# Neurospora crassa NCU03947 (E3 ubiquitin-protein ligase)

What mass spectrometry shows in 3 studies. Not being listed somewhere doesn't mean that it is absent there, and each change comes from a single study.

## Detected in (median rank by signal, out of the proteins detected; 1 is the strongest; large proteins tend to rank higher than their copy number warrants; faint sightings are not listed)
* mycelium — #490 of 3600 (1 study)
* conidia — #580 of 3600 (1 study)
* cultured cells — #1100 of 3200 (2 studies, 1000 to 1200)